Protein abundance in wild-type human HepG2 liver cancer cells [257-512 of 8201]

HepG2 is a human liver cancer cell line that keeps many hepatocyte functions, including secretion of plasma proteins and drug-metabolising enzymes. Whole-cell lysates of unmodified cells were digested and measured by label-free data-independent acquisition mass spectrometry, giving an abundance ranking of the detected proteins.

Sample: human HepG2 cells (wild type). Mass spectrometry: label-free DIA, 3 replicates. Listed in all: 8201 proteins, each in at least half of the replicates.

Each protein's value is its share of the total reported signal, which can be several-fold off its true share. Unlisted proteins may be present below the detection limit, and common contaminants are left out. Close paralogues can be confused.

Serine/arginine-rich splicing factor 2 (SRSF2): 0.06%; High mobility group protein B1 (HMGB1): 0.06%; Nascent polypeptide-associated complex subunit alpha, muscle-specific form (NACA): 0.06%; Armadillo repeat-containing protein 1 (ARMC1): 0.06%; Proteasome subunit beta type-2 (PSMB2): 0.06%; Dolichyl-diphosphooligosaccharide--protein glycosyltransferase subunit 1 (RPN1): 0.06%; Non-POU domain-containing octamer-binding protein (NONO): 0.059%; Phosphoserine aminotransferase (PSAT1): 0.059%; 6-phosphogluconate dehydrogenase, decarboxylating (PGD): 0.058%; Serine/arginine-rich splicing factor 1 (SRSF1): 0.058%; Superoxide dismutase [Mn], mitochondrial (SOD2): 0.058%.
Endoplasmic reticulum resident protein 29 (ERP29): 0.058%; Transmembrane emp24 domain-containing protein 10 (TMED10): 0.058%; T-complex protein 1 subunit theta (CCT8): 0.058%; ADP/ATP translocase 2 (SLC25A5): 0.058%; Mitochondrial carrier homolog 2 (MTCH2): 0.058%; Small ribosomal subunit protein eS17 (RPS17): 0.058%; Large ribosomal subunit protein eL39 (RPL39/RPL39P5): 0.058%; Large ribosomal subunit protein eL21 (RPL21): 0.058%; Stress-induced-phosphoprotein 1 (STIP1): 0.058%; Cyclin-dependent kinase 1 (CDK1): 0.057%; Small ribosomal subunit protein uS19 (RPS15): 0.057%.
Aspartate aminotransferase, mitochondrial (GOT2): 0.057%; Ubiquitin-conjugating enzyme E2 variant 2 (UBE2V2): 0.057%; Lethal(3)malignant brain tumor-like protein 1 (A0A590UK80): 0.057%; Large ribosomal subunit protein uL18 (RPL5): 0.056%; Adenine phosphoribosyltransferase (APRT): 0.056%; Ezrin (EZR): 0.056%; T-complex protein 1 subunit zeta (CCT6A): 0.056%; Transcription elongation factor SPT6 (SUPT6H): 0.056%; Glycogen phosphorylase, brain form (PYGB): 0.055%; Small nuclear ribonucleoprotein-associated proteins B and B' (SNRPB): 0.055%; Cathepsin D (CTSD): 0.054%.
Interleukin enhancer-binding factor 2 (ILF2): 0.054%; Acidic leucine-rich nuclear phosphoprotein 32 family member B (ANP32B): 0.054%; ATP synthase F(0) complex subunit f, mitochondrial (ATP5MF): 0.054%; Ribosome-binding protein 1 (RRBP1): 0.053%; Eukaryotic peptide chain release factor GTP-binding subunit ERF3B (GSPT2): 0.053%; Filamin-B (FLNB): 0.053%; T-complex protein 1 subunit gamma (CCT3): 0.053%; Small COPII coat GTPase SAR1A (SAR1A): 0.053%; Prostaglandin E synthase 3 (PTGES3): 0.052%; Parkinson disease protein 7 (PARK7): 0.052%; Ras-related protein Rab-14 (RAB14): 0.052%.
Signal recognition particle 14 kDa protein (SRP14): 0.051%; Matrin-3 (MATR3): 0.051%; Sulfotransferase 1A2 (SULT1A2): 0.051%; Protein arginine N-methyltransferase 1 (PRMT1): 0.051%; Glucosidase 2 subunit beta (PRKCSH): 0.051%; Serine hydroxymethyltransferase, mitochondrial (SHMT2): 0.05%; ADP-ribosylation factor 1 (ARF1): 0.05%; Proliferation-associated protein 2G4 (PA2G4): 0.05%; RNA-binding protein FUS (FUS): 0.049%; Heterogeneous nuclear ribonucleoprotein A/B (HNRNPAB): 0.049%; Heterogeneous nuclear ribonucleoprotein Q (SYNCRIP): 0.049%.
14-3-3 protein zeta/delta (YWHAZ): 0.049%; Filamin-A (FLNA): 0.049%; 14-3-3 protein gamma (YWHAG): 0.049%; Putative protein FAM10A4 (ST13P4): 0.049%; Myosin light polypeptide 6 (MYL6): 0.049%; T-complex protein 1 subunit alpha (TCP1): 0.049%; Cytochrome b5 type B (CYB5B): 0.049%; Prelamin-A/C (LMNA): 0.049%; Putative small nuclear ribonucleoprotein G-like protein 15 (SNRPGP15/SNRPG): 0.048%; Protein arginine N-methyltransferase 5 (PRMT5): 0.048%; Rho GDP-dissociation inhibitor 1 (ARHGDIA): 0.048%.
PMS1 protein homolog 1 (PMS1): 0.048%; Trifunctional enzyme subunit alpha, mitochondrial (HADHA): 0.048%; Butyrophilin subfamily 2 member A1 (BTN2A1): 0.048%; Signal peptide peptidase (HM13): 0.048%; Ran-specific GTPase-activating protein (RANBP1): 0.048%; Amino acid transporter heavy chain SLC3A2 (SLC3A2): 0.047%; Nicotinate-nucleotide pyrophosphorylase [carboxylating] (QPRT): 0.047%; Liver carboxylesterase 1 (CES1): 0.047%; Basigin (BSG): 0.047%; Coronin-1C (CORO1C): 0.047%; WD repeat-containing protein 1 (WDR1): 0.047%.
Glypican-3 (GPC3): 0.046%; Early endosome antigen 1 (EEA1): 0.046%; Proteasome subunit alpha type-4 (PSMA4): 0.046%; Adenosine 5'-monophosphoramidase HINT1 (HINT1): 0.046%; Heterogeneous nuclear ribonucleoprotein R (HNRNPR): 0.046%; Delta-1-pyrroline-5-carboxylate synthase (ALDH18A1): 0.046%; Serpin H1 (SERPINH1): 0.046%; Polyadenylate-binding protein (PABPC4): 0.046%; Hypoxia up-regulated protein 1 (HYOU1): 0.046%; Serine/threonine-protein phosphatase 2A 65 kDa regulatory subunit A alpha isoform (PPP2R1A): 0.045%; Phosphoenolpyruvate carboxykinase [GTP], mitochondrial (PCK2): 0.045%.
Acetyl-CoA acetyltransferase, mitochondrial (ACAT1): 0.045%; Stathmin (STMN1): 0.045%; Large ribosomal subunit protein uL2 (RPL8): 0.045%; Histone H1.5 (H1-5): 0.045%; Sulfotransferase 2A1 (SULT2A1): 0.045%; Small ribosomal subunit protein uS14 (RPS29): 0.045%; Transmembrane 9 superfamily member 2 (TM9SF2): 0.045%; Protein transport protein Sec23A (SEC23A): 0.044%; Citrate synthase, mitochondrial (CS): 0.044%; Aromatic-L-amino-acid decarboxylase (DDC): 0.044%; Proteasome subunit alpha type-6 (PSMA6): 0.044%.
Calpain-1 catalytic subunit (CAPN1): 0.044%; Translocon-associated protein subunit delta (SSR4): 0.044%; Nuclear transport factor 2 (NUTF2): 0.044%; Peptidyl-prolyl cis-trans isomerase FKBP10 (FKBP10): 0.044%; Importin subunit beta-1 (KPNB1): 0.044%; Ras-related protein Rab-5C (RAB5C): 0.043%; ATP synthase peripheral stalk subunit b, mitochondrial (ATP5PB): 0.043%; Low molecular weight phosphotyrosine protein phosphatase (ACP1): 0.043%; Long-chain-fatty-acid--CoA ligase 4 (ACSL4): 0.043%; Leucine-rich PPR motif-containing protein, mitochondrial (LRPPRC): 0.043%; Trifunctional enzyme subunit beta, mitochondrial (HADHB): 0.043%.
RRP12-like protein (RRP12): 0.043%; Ubiquitin-conjugating enzyme E2 N (UBE2N): 0.043%; Bifunctional phosphoribosylaminoimidazole carboxylase/phosphoribosylaminoimidazole succinocarboxamide synthetase (PAICS): 0.043%; Heterogeneous nuclear ribonucleoprotein L (HNRNPL): 0.043%; Cytochrome c oxidase subunit 2 (MT-CO2): 0.043%; SERPINE1 mRNA-binding protein 1 (SERBP1): 0.043%; T-complex protein 1 subunit beta (CCT2): 0.042%; Probable ATP-dependent RNA helicase DDX5 (DDX5): 0.042%; (E3-independent) E2 ubiquitin-conjugating enzyme (UBE2O): 0.042%; Histone-binding protein RBBP7 (RBBP7): 0.042%; D-3-phosphoglycerate dehydrogenase (PHGDH): 0.042%.
Proteasome activator complex subunit 4 (PSME4): 0.042%; Interleukin enhancer-binding factor 3 (ILF3): 0.042%; Aly/REF export factor (ALYREF): 0.042%; RNA-binding motif protein, X chromosome (RBMX): 0.042%; Leucine-rich repeat-containing protein 47 (LRRC47): 0.042%; Heterogeneous nuclear ribonucleoprotein H (HNRNPH1): 0.041%; Aldo-keto reductase family 1 member A1 (AKR1A1): 0.041%; Echinoderm microtubule-associated protein-like 4 (EML4): 0.041%; Nucleobindin-2 (NUCB2): 0.041%; Small ubiquitin-related modifier 2 (SUMO3): 0.041%; Annexin A4 (ANXA4): 0.041%.
Signal recognition particle 9 kDa protein (SRP9): 0.041%; Nucleosome assembly protein 1 like 1 (NAP1L1): 0.041%; Sterile alpha motif domain-containing protein 1 (SAMD1): 0.041%; Ubiquitin-conjugating enzyme E2 L3 (UBE2L3): 0.041%; Ubiquitin-like modifier-activating enzyme 1 (UBA1): 0.041%; LIM and SH3 domain protein 1 (LASP1): 0.041%; Succinate dehydrogenase [ubiquinone] flavoprotein subunit, mitochondrial (SDHA): 0.041%; Inorganic pyrophosphatase (PPA1): 0.04%; Obg-like ATPase 1 (OLA1): 0.04%; Adipocyte plasma membrane-associated protein (APMAP): 0.04%; Lactoylglutathione lyase (GLO1): 0.04%.
Transformation/transcription domain associated protein (TRRAP): 0.04%; Very-long-chain 3-oxoacyl-CoA reductase (HSD17B12): 0.04%; Histone H2A type 2-B (H2AC21): 0.04%; Adenylyl cyclase-associated protein 1 (CAP1): 0.04%; D-dopachrome decarboxylase (DDT): 0.039%; Alcohol dehydrogenase class-3 (ADH5): 0.039%; NADPH--cytochrome P450 reductase (POR): 0.039%; Tight junction protein 2 (TJP2): 0.038%; Small nuclear ribonucleoprotein Sm D1 (SNRPD1): 0.038%; Acetyl-CoA acetyltransferase, cytosolic (ACAT2): 0.038%; Reticulon-4 (RTN4): 0.038%.
ATP-citrate synthase (ACLY): 0.038%; HCG2044781 (PEDS1-UBE2V1): 0.038%; Ras-related protein Rab-7a (RAB7A): 0.038%; Ribosomal L1 domain-containing protein 1 (RSL1D1): 0.038%; Proteasome subunit alpha type-7 (PSMA7): 0.038%; ATP synthase F(0) complex subunit g, mitochondrial (ATP5MG): 0.038%; Destrin (DSTN): 0.038%; Proteasome subunit alpha type-1 (PSMA1): 0.038%; Glycine--tRNA ligase (GARS1): 0.038%; TAR DNA-binding protein 43 (TARDBP): 0.037%; ATP-dependent RNA helicase A (DHX9): 0.037%.
RNA-binding protein Raly (RALY): 0.037%; Peroxiredoxin-5, mitochondrial (PRDX5): 0.037%; Small nuclear ribonucleoprotein Sm D3 (SNRPD3): 0.037%; Staphylococcal nuclease domain-containing protein 1 (SND1): 0.037%; Regulator of nonsense transcripts 1 (UPF1): 0.037%; Dolichyl-diphosphooligosaccharide--protein glycosyltransferase subunit STT3A (STT3A): 0.037%; Heat shock 70 kDa protein 4 (HSPA4): 0.037%; F-actin-capping protein subunit alpha-2 (CAPZA2): 0.036%; Gamma-enolase (ENO2): 0.036%; Cathepsin B (CTSB): 0.036%; Putative lipid scramblase CLPTM1 (CLPTM1): 0.036%.
ATP-dependent DNA helicase Q1 (RECQL): 0.036%; Peroxiredoxin-4 (PRDX4): 0.036%; Large ribosomal subunit protein eL28 (RPL28): 0.036%; Mitochondrial import receptor subunit TOM22 homolog (TOMM22): 0.036%; ATP-binding cassette sub-family D member 3 (ABCD3): 0.036%; Aldehyde dehydrogenase X, mitochondrial (ALDH1B1): 0.035%; High mobility group protein B2 (HMGB2): 0.035%; Barrier-to-autointegration factor (BANF1): 0.035%; THUMP domain-containing protein 1 (THUMPD1): 0.035%; Heterogeneous nuclear ribonucleoprotein D-like (HNRNPDL): 0.035%; Polyadenylate-binding protein-interacting protein 1 (PAIP1): 0.035%.
ATP-dependent RNA helicase DDX3Y (DDX3Y): 0.035%; 4-aminobutyrate aminotransferase, mitochondrial (ABAT): 0.035%; ATP synthase peripheral stalk subunit d, mitochondrial (ATP5PD): 0.035%; PDZ and LIM domain protein 1 (PDLIM1): 0.035%; Transferrin receptor protein 1 (TFRC): 0.034%; Calcium-regulated heat-stable protein 1 (CARHSP1): 0.034%; N-acetylneuraminate-9-phosphate synthase (NANS): 0.034%; Aldehyde dehydrogenase, mitochondrial (ALDH2): 0.034%; Splicing factor U2AF 65 kDa subunit (U2AF2): 0.034%; NADH-cytochrome b5 reductase 3 (CYB5R3): 0.034%; ATP synthase peripheral stalk subunit OSCP, mitochondrial (ATP5PO): 0.034%.
Cleavage and polyadenylation specificity factor subunit 3 (CPSF3): 0.034%; Vesicle-associated membrane protein-associated protein A (VAPA): 0.034%; Synaptic vesicle membrane protein VAT-1 homolog (VAT1): 0.034%; Delta(24)-sterol reductase (DHCR24): 0.034%; Cytochrome c oxidase subunit 4 isoform 1, mitochondrial (COX4I1): 0.034%; Ran-binding protein 6 (RANBP6): 0.034%; Proteasome subunit alpha type-5 (PSMA5): 0.033%; T-complex protein 1 subunit epsilon (CCT5): 0.033%; Secretory carrier-associated membrane protein 1 (SCAMP1): 0.033%; ATP synthase F(1) complex subunit gamma, mitochondrial (ATP5F1C): 0.033%; Acyl carrier protein, mitochondrial (NDUFAB1): 0.033%.
Alpha-actinin-1 (ACTN1): 0.033%; Peptidyl-prolyl cis-trans isomerase FKBP1A (FKBP1A): 0.033%; Ribosomal protein eL42-like (RPL36AL): 0.033%; ATP-dependent RNA helicase DDX3X (DDX3X): 0.033%; NAD(P)H-hydrate epimerase (NAXE): 0.033%; DNA repair nuclease/redox regulator APEX1 (APEX1): 0.033%; Myeloid-derived growth factor (MYDGF): 0.033%; Spectrin beta chain, non-erythrocytic 1 (SPTBN1): 0.032%; Exportin-2 (CSE1L): 0.032%; Transmembrane emp24 domain-containing protein 9 (TMED9): 0.032%; Protein CutA (CUTA): 0.032%.
Lipopolysaccharide-responsive and beige-like anchor protein (LRBA): 0.032%; Condensin complex subunit 3 (NCAPG): 0.032%; Acyl-CoA synthetase short-chain family member 3, mitochondrial (ACSS3): 0.032%; Large ribosomal subunit protein uL2m (MRPL2): 0.032%; RAF proto-oncogene serine/threonine-protein kinase (RAF1): 0.032%; Tricarboxylate transport protein, mitochondrial (SLC25A1): 0.032%; Large ribosomal subunit protein eL38 (RPL38): 0.032%; Ras GTPase-activating protein-binding protein 1 (G3BP1): 0.032%; Acidic leucine-rich nuclear phosphoprotein 32 family member A (ANP32A): 0.032%; Serine/arginine-rich splicing factor 10 (SRSF10): 0.032%; 26S proteasome non-ATPase regulatory subunit 14 (PSMD14): 0.032%.
DNA topoisomerase 1 (TOP1): 0.032%; Small nuclear ribonucleoprotein Sm D2 (SNRPD2): 0.032%; Cleavage and polyadenylation specificity factor subunit 2 (CPSF2): 0.032%; Short/branched chain specific acyl-CoA dehydrogenase, mitochondrial (ACADSB): 0.031%; Glutathione reductase, mitochondrial (GSR): 0.031%; Lysosome-associated membrane glycoprotein 2 (LAMP2): 0.031%; Peptidyl-prolyl cis-trans isomerase F, mitochondrial (PPIF): 0.031%; Coiled-coil domain-containing protein 43 (CCDC43): 0.031%; Carbonic anhydrase 13 (CA13): 0.031%; Pterin-4-alpha-carbinolamine dehydratase (PCBD1): 0.031%; Neutral alpha-glucosidase AB (GANAB): 0.031%.
Complexin-2 (CPLX2): 0.031%; Cytochrome c oxidase subunit 5A, mitochondrial (COX5A): 0.031%; Pyrroline-5-carboxylate reductase 1, mitochondrial (PYCR1): 0.03%; Fascin (FSCN1): 0.03%; Pre-mRNA-processing-splicing factor 8 (PRPF8): 0.03%; Proteasome subunit beta type-3 (PSMB3): 0.03%; Epoxide hydrolase 1 (EPHX1): 0.03%; Aspartate aminotransferase, cytoplasmic (GOT1): 0.03%; Cullin-5 (CUL5): 0.03%; rRNA 2'-O-methyltransferase fibrillarin (FBL): 0.03%; 14-3-3 protein beta/alpha (YWHAB): 0.03%.
Tumor protein D54 (TPD52L2): 0.03%; Ras-related C3 botulinum toxin substrate 1 (RAC1): 0.03%; Serine/threonine-protein kinase SMG1 (SMG1): 0.03%.